X-prolyl aminopeptidase 2 (XPNPEP2), Felis catus

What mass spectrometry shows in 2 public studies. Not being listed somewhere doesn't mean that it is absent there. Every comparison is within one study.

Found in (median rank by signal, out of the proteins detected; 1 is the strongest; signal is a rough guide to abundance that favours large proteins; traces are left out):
- connective tissue; rank 150 of 1800 (1 study)
- renal cortex; rank 1200 of 2600 (1 study)
- renal medulla; rank 1600 of 2400 (1 study)